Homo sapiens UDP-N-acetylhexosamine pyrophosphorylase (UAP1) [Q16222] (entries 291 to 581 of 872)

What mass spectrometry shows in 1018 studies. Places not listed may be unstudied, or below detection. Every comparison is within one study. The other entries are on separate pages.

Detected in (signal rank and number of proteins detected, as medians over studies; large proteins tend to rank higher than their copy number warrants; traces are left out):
- honeycomb cyst airway	no. 1400 of 3500 (1 study)
- Jurkat cells	no. 1800 of 6200 (15 studies, middle half 1400 to 2100)
- colon	no. 1500 of 4400 (6 studies, 980 to 2700)
- SeAx cells	no. 1400 of 3500 (1 study)
- low-grade serous ovarian carcinoma cell lines	no. 1700 of 5500 (1 study)
- HGEK-16 gingival keratinocytes (Homo sapiens with Aggregatibacter aphrophilus)	no. 1300 of 3300 (1 study)
- granulosa cells	no. 1700 of 5200 (2 studies, 1000 to 2300)
- gastric cancer cell lines	no. 2000 of 7500 (1 study)
- SF188 cells	no. 1200 of 2800 (1 study)
- CaOV3 cells	no. 1700 of 5000 (1 study)
- OKF6/TERT1 cells	no. 1500 of 4100 (1 study)
- HK-2 cells (Homo sapiens with Severe acute respiratory syndrome coronavirus 2)	no. 1500 of 4300 (1 study)
- HFE cells	no. 960 of 1700 (1 study)
- H4 neuroglioma cells	no. 1400 of 3500 (1 study)
- B-ALL cells	no. 1000 of 1800 (1 study)
- colorectal adenoma	no. 1700 of 5200 (2 studies, 1500 to 2000)
- Mast97 cells	no. 2300 of 8700 (1 study)
- KM12L4a cells	no. 1800 of 5600 (1 study)
- pancreas	no. 1600 of 4400 (4 studies, 1300 to 2300)
- exocrine pancreas	no. 1800 of 5800 (2 studies, 1100 to 2600)
- PL45 cells	no. 1200 of 2500 (1 study)
- SKOV3-IP1 cells	no. 1900 of 6300 (1 study)
- COR-L24 cells	no. 2200 of 8500 (1 study)
- ovarian clear cell carcinoma cells	no. 1900 of 6100 (1 study)
- Huh7 cells (Homo sapiens with Severe acute respiratory syndrome coronavirus 2)	no. 2100 of 7600 (1 study)
- exocrine pancreas parenchyma	no. 1900 of 5900 (1 study)
- renal proximal tubular epithelial cells (Homo sapiens with BK polyomavirus)	no. 2100 of 7500 (1 study)
- LS174T cells	no. 1900 of 6000 (1 study)
- HGEK-16 gingival keratinocytes (Homo sapiens with Aggregatibacter aphrophilus with Aggregatibacter actinomycetemcomitans)	no. 1400 of 3300 (1 study)
- colon mucosa	no. 1500 of 3700 (4 studies, 1100 to 1800)
- SUIT-2 cells	no. 1200 of 2300 (2 studies, 650 to 1700)
- HPDE cells	no. 1200 of 2500 (1 study)
- LUHMES cells	no. 1700 of 4700 (2 studies, 1400 to 2000)
- liver metastasis	no. 2100 of 7000 (1 study)
- mesangial cells	no. 2000 of 6800 (1 study)
- Hep3B2.1-7 cells	no. 2000 of 6600 (1 study)
- SQ20B cells	no. 1400 of 3200 (1 study)
- 143B cells	no. 1700 of 4500 (1 study)
- HepG2 cells	no. 2100 of 6700 (17 studies, middle half 1600 to 2400)
- U1 cells (Homo sapiens with Human immunodeficiency virus 1)	no. 2000 of 6400 (1 study)
- KG-1 cells	no. 2000 of 6000 (1 study)
- Ramos cells	no. 2000 of 6600 (3 studies, 1600 to 4200)
- OCI-AML5 cells	no. 1900 of 5900 (1 study)
- Huh1 cells	no. 1900 of 5900 (2 studies, 1900 to 2000)
- HaCaT cells	no. 2300 of 8400 (3 studies, 1400 to 2400)
- UT-7 cells	no. 1900 of 5900 (1 study)
- THP-1 cells	no. 1900 of 5900 (13 studies, middle half 1700 to 2800)
- JHOC-5 cells	no. 2100 of 6900 (2 studies, 1800 to 2400)
- H1975 cells	no. 1400 of 3000 (1 study)
- HMy2.C1R cells	no. 2300 of 7700 (1 study)
- KURAMOCHI cells	no. 1800 of 5100 (1 study)
- HGEK-16 gingival keratinocytes	no. 1400 of 3100 (1 study)
- HT-29 cells	no. 2500 of 9100 (3 studies, 1600 to 3200)
- RD cells	no. 2300 of 7700 (2 studies, 2000 to 2500)
- HBEC3-KT cells	no. 1800 of 4600 (1 study)
- Huh7 cells	no. 2200 of 7400 (8 studies, middle half 1300 to 3000)
- 3D bone model	no. 1500 of 3300 (1 study)
- renal proximal tubular epithelial cells	no. 2300 of 7500 (1 study)
- Hs 766T cells	no. 1300 of 2400 (2 studies, 860 to 1700)
- LS1034 cells	no. 2300 of 7900 (1 study)
- QBI-293 cells	no. 2200 of 7000 (1 study)
- sperm	no. 1300 of 2600 (9 studies, middle half 1100 to 1400)
- CD8+ T cells	no. 1400 of 2900 (1 study)
- HL-60 cells	no. 2000 of 5500 (4 studies, 1000 to 2700)
- MDA-MB-415 cells	no. 1700 of 4000 (1 study)
- HFF cells infected with parasites (Toxoplasma gondii with Homo sapiens)	no. 1700 of 4000 (1 study)
- NCH82 cells	no. 1400 of 2600 (1 study)
- visceral adipose tissue	no. 1300 of 2500 (1 study)
- pancreatic cancer cell lines	no. 1600 of 3500 (1 study)
- trophectoderm-like cells	no. 2500 of 8600 (1 study)
- LN-18 cells	no. 1300 of 2300 (1 study)
- endothelial colony forming cells	no. 2400 of 8300 (1 study)
- WM239A cells	no. 2300 of 7200 (1 study)
- MOLT-4 cells	no. 2000 of 5600 (2 studies, 1800 to 2200)
- HCT116 cells	no. 2000 of 5800 (25 studies, middle half 1700 to 2600)
- KG-1a cells	no. 2100 of 6000 (1 study)
- Caco-2 cells	no. 1900 of 4900 (6 studies, 590 to 2700)
- SW480 cells	no. 2400 of 7900 (5 studies, 2100 to 3600)
- SKM-1 cells	no. 2100 of 6000 (1 study)
- pancreatic tumor	no. 2500 of 8200 (2 studies, 2200 to 2700)
- NCI-H838 cells	no. 1500 of 3100 (1 study)
- KMS-34 cells	no. 1900 of 4700 (1 study)
- MDA-MB-468 cells	no. 2200 of 6200 (4 studies, 2000 to 3600)
- LNCaP AI cells	no. 2300 of 6700 (1 study)
- hepatocyte spheroids	no. 1600 of 3200 (3 studies, 1300 to 2100)
- bronchoalveolar lavage fluid	no. 1200 of 1800 (1 study)
- NB4 cells	no. 2200 of 6000 (1 study)
- skin	no. 1800 of 4100 (4 studies, 1400 to 3200)
- rectal cancer	no. 1800 of 4000 (1 study)
- valve interstitial cells	no. 2500 of 7600 (1 study)
- D283 Med cells	no. 2800 of 9600 (1 study)
- HepAD38 cells	no. 1900 of 4400 (1 study)
- RD cells (Homo sapiens with Enterovirus A71)	no. 1400 of 2600 (1 study)
- nasal mucosa	no. 1800 of 4000 (1 study)
- HEK293A cells	no. 1900 of 4400 (1 study)
- SEM cells	no. 2600 of 8100 (1 study)
- metastatic pancreatic ductal adenocarcinoma tumor	no. 2400 of 7000 (1 study)
- U937 cells	no. 2200 of 6100 (4 studies, 1800 to 2800)
- HCT-15 cells	no. 2100 of 5400 (1 study)
- JSQ-3 cells	no. 1600 of 3300 (1 study)
- Calu-3 cells (Homo sapiens with Severe acute respiratory syndrome coronavirus 2)	no. 2500 of 7400 (4 studies, 1600 to 3700)
- U-87 MG cells	no. 2600 of 7900 (2 studies, 1900 to 3200)
- HAP1 cells	no. 2500 of 7100 (9 studies, middle half 2000 to 2800)
- KCNR cells	no. 2700 of 8700 (1 study)
- Merkel cell carcinoma xenograft tumor (Homo sapiens with Mus musculus)	no. 3000 of 11000 (1 study)
- HPAC cells	no. 1400 of 2400 (1 study)
- HaCaT cells (Homo sapiens with Human alphaherpesvirus 1)	no. 2200 of 5800 (1 study)
- A549-ACE2 cells (Homo sapiens with Severe acute respiratory syndrome coronavirus 2)	no. 2200 of 5700 (2 studies, 1500 to 3000)
- iPSC-derived myoblasts	no. 2200 of 5700 (1 study)
- amnion	no. 1400 of 2100 (1 study)
- T47D cells	no. 1900 of 4100 (4 studies, 1400 to 2500)
- HCC1937 cells	no. 1900 of 4100 (1 study)
- MCF-7 cells	no. 2400 of 6600 (17 studies, middle half 1800 to 3100)
- 22Rv1 cells	no. 2100 of 5200 (7 studies, 1000 to 3100)
- PLB-985 cells	no. 2300 of 5900 (1 study)
- pancreatic islets	no. 2100 of 4700 (3 studies, 710 to 2300)
- OCI-AML3 cells	no. 2000 of 4300 (3 studies, 1900 to 2100)
- colorectal tumor	no. 2100 of 5100 (4 studies, 1600 to 2400)
- KYSE-270 cells	no. 2800 of 8300 (1 study)
- SIG-M5 cells	no. 2300 of 5800 (1 study)
- SK-BR-3 cells	no. 2000 of 4400 (2 studies, 1900 to 2100)
- pancreatic neuroendocrine neoplasm	no. 2500 of 7000 (1 study)
- MD55A3 cells	no. 2700 of 7700 (1 study)
- OVSAHO cells	no. 2100 of 5000 (1 study)
- H4 cells	no. 2200 of 5100 (1 study)
- patient-derived tumoroids	no. 2500 of 6600 (1 study)
- retinal pigment epithelium	no. 2600 of 7100 (1 study)
- LS180 cells	no. 3200 of 11000 (1 study)
- cerebral organoids	no. 2600 of 7200 (4 studies, 2400 to 3800)
- A549-ACE2 cells	no. 2300 of 5700 (2 studies, 1500 to 3200)
- SupT1 cells	no. 1500 of 2300 (1 study)
- diffuse intrinsic pontine glioma cells	no. 1600 of 2600 (1 study)
- IGROV1 cells	no. 2300 of 5200 (1 study)
- MM.1S cells	no. 2400 of 5900 (7 studies, 1100 to 3100)
- embryonic stem cells	no. 3000 of 9300 (2 studies, 2900 to 3200)
- olfactory mucosa	no. 1800 of 3300 (1 study)
- ovarian tumor	no. 2700 of 7300 (3 studies, 2600 to 3500)
- tumor interstitial fluid	no. 1500 of 2200 (1 study)
- SU.86.86 cells	no. 2900 of 7900 (1 study)
- Huh7 xenograft tumor (Homo sapiens with Mus musculus)	no. 2200 of 4400 (1 study)
- melanoma	no. 2800 of 7300 (3 studies, 1400 to 2800)
- MEG-01 cells	no. 2800 of 7300 (2 studies, 1200 to 4300)
- pancreatic stroma	no. 2400 of 5300 (1 study)
- VM-Cub-1 cells	no. 1600 of 2400 (1 study)
- OE33 cells	no. 2200 of 4600 (2 studies)
- SW620 cells	no. 2700 of 6800 (3 studies, 2500 to 3600)
- iPSC-derived neuronal cells	no. 2900 of 7600 (1 study)
- heart left ventricle	no. 2500 of 5600 (2 studies, 1200 to 3700)
- subcutaneous adipose tissue	no. 2300 of 4800 (2 studies, 2000 to 2600)
- Capan-2 cells	no. 1600 of 2400 (1 study)
- lung adenocarcinoma cells	no. 2800 of 7100 (2 studies, 2100 to 3600)
- jejunal mucosa	no. 2700 of 6400 (1 study)
- MCF7-TR cells	no. 1900 of 3100 (1 study)
- A431/CCKBR cells	no. 2000 of 3500 (1 study)
- K029A cells	no. 2700 of 6600 (1 study)
- Huh7 cells (Homo sapiens with SARS coronavirus)	no. 2700 of 6500 (1 study)
- H441 cells	no. 3000 of 7700 (2 studies, 2300 to 3600)
- aortic valve	no. 2100 of 3800 (1 study)
- intestinal organoid monolayers (Homo sapiens with microbial community)	no. 2700 of 6300 (1 study)
- HepaRG cells	no. 1700 of 2400 (1 study)
- internal thoracic artery endothelial cells	no. 1900 of 3000 (1 study)
- colorectal cancer organoids	no. 2700 of 6300 (2 studies)
- 2102Ep cells	no. 2000 of 3200 (1 study)
- stem cell-derived cerebral organoids	no. 2600 of 5600 (1 study)
- midbrain organoids	no. 2800 of 6300 (1 study)
- CD34+ hematopoietic stem/progenitor cells	no. 2900 of 7000 (1 study)
- AGS cells	no. 2500 of 5300 (3 studies, 2500 to 2700)
- CuFi-5 cells	no. 2100 of 3700 (1 study)
- NCI-H23 cells	no. 2700 of 6100 (2 studies, 1200 to 4200)
- SW1463 cells	no. 3300 of 8600 (1 study)
- NB1 cells	no. 3200 of 8300 (2 studies, 2700 to 3800)
- MO3.13 cells	no. 2000 of 3200 (1 study)
- breast	no. 2900 of 6600 (2 studies, 2100 to 3700)
- Caco-2 cells (Homo sapiens with Severe acute respiratory syndrome coronavirus 2)	no. 2600 of 5100 (4 studies, 1900 to 2800)
- frontal lobe	no. 1900 of 2900 (1 study)
- THP-1 macrophages (Homo sapiens with Vaccinia virus)	no. 3100 of 7200 (1 study)
- iPSC-derived midbrain dopaminergic neurons	no. 3000 of 6800 (2 studies, 2200 to 3700)
- neuroblastoma cells	no. 2200 of 3800 (1 study)
- iPSC-derived midbrain progenitor cells	no. 2900 of 6700 (1 study)
- ME-1 cells	no. 2700 of 5800 (1 study)
- head and neck squamous cell carcinoma tumor	no. 3500 of 9200 (1 study)
- hESC-derived organoids	no. 3100 of 7200 (1 study)
- HPB-ALL cells	no. 2100 of 3200 (1 study)
- cortical organoids	no. 2700 of 5400 (2 studies, 2400 to 3000)
- esophagus	no. 2800 of 5900 (2 studies, 1900 to 3700)
- pancreatic duct-like organoids	no. 2600 of 5000 (2 studies, 1700 to 3400)
- jejunal enterocytes	no. 2900 of 6200 (1 study)
- low-density neutrophils	no. 2100 of 3200 (1 study)
- high-grade glioma	no. 2500 of 4600 (1 study)
- MOLM-13 cells	no. 2800 of 5800 (3 studies, 1200 to 3400)
- myocardium	no. 2900 of 6000 (1 study)
- DLD-1 cells	no. 3300 of 7800 (4 studies, 2400 to 3700)
- MV4-11 cells	no. 3000 of 6300 (6 studies, 2400 to 3300)
- intestinal epithelial cell monolayers	no. 2800 of 5500 (1 study)
- brain	no. 2400 of 4300 (2 studies, 2200 to 2600)
- TEX cells	no. 3100 of 6800 (1 study)
- trophoblast stem cells	no. 2700 of 5200 (2 studies)
- colon organoids	no. 3300 of 7500 (1 study)
- CCRF-CEM cells	no. 2300 of 3600 (1 study)
- RS4;11 cells	no. 2900 of 5800 (1 study)
- tumor	no. 3000 of 6200 (1 study)
- NIH:OVCAR-3 cells	no. 2700 of 4900 (1 study)
- muscle-tendon tissue	no. 2100 of 3000 (1 study)
- OCI-AML2 cells	no. 2800 of 5200 (2 studies, 2700 to 2800)
- soleus muscle	no. 2600 of 4700 (2 studies, 2400 to 2800)
- SK-N-BE(2) cells	no. 3100 of 6600 (2 studies, 2900 to 3200)
- pelvis	no. 2800 of 5400 (1 study)
- lung tumor	no. 3100 of 6600 (3 studies, 2600 to 3800)
- OV231 cells	no. 3300 of 7200 (1 study)
- SD-1 cells	no. 2900 of 5700 (1 study)
- Huh7 cells (Homo sapiens with MERS coronavirus)	no. 3200 of 6900 (1 study)
- KM12C cells	no. 3200 of 6800 (1 study)
- iPSC-derived retinal pigment epithelium	no. 3400 of 7600 (1 study)
- SK-N-BE(2) cells (Homo sapiens with Human alphaherpesvirus 3)	no. 2900 of 5600 (1 study)
- T cells	no. 2600 of 4400 (3 studies, 1300 to 3500)
- temporal cortex	no. 2600 of 4300 (1 study)
- vertebra	no. 3000 of 5700 (1 study)
- differentiated neural progenitor cells	no. 3000 of 5900 (1 study)
- OE19 cells	no. 2300 of 3200 (1 study)
- SH-SY5Y cells	no. 3500 of 7500 (11 studies, middle half 2300 to 3700)
- neural stem cells	no. 3700 of 8400 (2 studies, 3400 to 3900)
- kidney	no. 3200 of 6400 (1 study)
- vertebra bone marrow	no. 3000 of 5400 (1 study)
- Expi293F cells	no. 2400 of 3400 (1 study)
- naive pluripotent stem cells	no. 2600 of 4300 (1 study)
- A549 cells (Homo sapiens with Human adenovirus C serotype 5)	no. 3000 of 5600 (1 study)
- mammary xenograft tumor (Homo sapiens with Mus musculus)	no. 3700 of 8100 (1 study)
- astrocytes (Homo sapiens with Severe acute respiratory syndrome coronavirus 2)	no. 3100 of 5600 (1 study)
- THP-1 macrophages	no. 3000 of 5200 (4 studies, 2400 to 3400)
- carotid atherosclerotic plaque	no. 2700 of 4400 (1 study)
- EOL-1 cells	no. 3200 of 5900 (1 study)
- Calu-3 cells	no. 3600 of 7400 (2 studies, 3500 to 3600)
- astrocytes (Homo sapiens with Human immunodeficiency virus 1 with Severe acute respiratory syndrome coronavirus 2)	no. 3100 of 5600 (1 study)
- LOUCY cells	no. 2500 of 3600 (1 study)
- RC-K8 cells	no. 3700 of 7800 (1 study)
- induced pluripotent stem cells	no. 3700 of 7800 (11 studies, middle half 3000 to 4200)
- KM12SM cells	no. 3400 of 6700 (1 study)
- lentoid bodies	no. 3900 of 8700 (1 study)
- pelvis bone marrow	no. 3100 of 5500 (1 study)
- NT2-D1 cells	no. 2900 of 4800 (1 study)
- iPSC-derived cardiomyocyte differentiation culture	no. 2800 of 4400 (1 study)
- skin organoid epidermis	no. 3600 of 7100 (1 study)
- cerebral cortex	no. 3300 of 6100 (2 studies, 3300 to 3400)
- left atrium	no. 3100 of 5300 (1 study)
- iPSC-derived neurons	no. 3700 of 7500 (4 studies, 2400 to 4700)
- hippocampus	no. 2800 of 4100 (1 study)
- JeKo-1 cells	no. 3200 of 5500 (1 study)
- enteroids	no. 3500 of 6300 (1 study)
- TT cells	no. 3900 of 8100 (1 study)
- THP-1 cells (Homo sapiens with Semliki Forest virus)	no. 3100 of 4900 (1 study)
- right atrium	no. 3200 of 5300 (1 study)
- medulloblastoma	no. 3800 of 7700 (2 studies, 2800 to 4800)
- KM12 cells	no. 3200 of 5500 (2 studies, 2200 to 4200)
- SK-MEL-239 cells	no. 3000 of 4700 (1 study)
- HEL cells	no. 3300 of 5500 (1 study)
- iPSC-derived astrocytes	no. 3800 of 6900 (3 studies, 1100 to 4500)
- induced neurons	no. 4100 of 7800 (2 studies, 2000 to 6200)
- cardiac organoids	no. 3800 of 6600 (1 study)
- HCCLM3 cells	no. 3600 of 5800 (1 study)
- A549 cells	no. 4000 of 7300 (17 studies, middle half 3500 to 4200)
- pluripotent stem cells	no. 3500 of 5600 (1 study)
- A549-hACE2 cells (Homo sapiens with Severe acute respiratory syndrome coronavirus 2)	no. 3800 of 6700 (1 study)
- neural progenitor cells	no. 4000 of 7300 (3 studies, 3700 to 4000)
- skull	no. 3400 of 5100 (1 study)
- CA1 region of hippocampus	no. 3500 of 5300 (1 study)
- iPSC-derived dopaminergic neurons	no. 4400 of 8800 (1 study)
- skeletal muscle	no. 3300 of 4700 (3 studies, 560 to 3500)
- A549-hACE2 cells	no. 3900 of 6700 (1 study)
- iPSC-derived cortical neurons	no. 3600 of 5500 (2 studies, 3200 to 4000)
- jejunal enteroids	no. 4000 of 6700 (1 study)
- BE(2)-C cells	no. 4300 of 7400 (1 study)
- CD8+ CAR-T cells	no. 4100 of 6400 (1 study)
- thoracic aorta	no. 4300 of 6800 (1 study)
- iPSC-derived cardiac cells	no. 4300 of 6800 (1 study)
- adrenal gland	no. 4400 of 6900 (2 studies, 4200 to 4600)
- iPSC-derived macrophages	no. 5000 of 9100 (1 study)
- MCF7 and T47D cells	no. 4500 of 7400 (1 study)
- prefrontal cortex	no. 4900 of 8500 (1 study)
- medulloblastoma tumor	no. 4900 of 8300 (1 study)
- N/TERT-1 keratinocytes	no. 4500 of 6900 (1 study)
- proximal tubular epithelial cells	no. 4300 of 6400 (1 study)
- A549 cells (Homo sapiens with Influenza A virus)	no. 5100 of 8800 (2 studies, 4600 to 5700)
- iPSC-derived cardiomyocytes	no. 4500 of 6500 (3 studies, 2400 to 7400)
- mobilized peripheral blood CD34+ cells	no. 5100 of 8300 (1 study)
- EBC-1 cells	no. 4800 of 7100 (1 study)
- iPSC-derived neural cells	no. 5200 of 8300 (1 study)
- BT-20 cells	no. 5500 of 8100 (1 study)

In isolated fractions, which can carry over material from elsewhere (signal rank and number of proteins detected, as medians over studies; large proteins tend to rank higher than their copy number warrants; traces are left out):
- RKO cells, culture medium	no. 73 of 2200 (1 study)
- MIA PaCa-2 cells, culture medium	no. 120 of 2600 (2 studies, 100 to 130)
- MIA PaCa-2 cells, soluble fraction	no. 120 of 2000 (1 study)
- fibroblasts, cytosol (Homo sapiens with Murine respirovirus)	no. 270 of 5900 (1 study)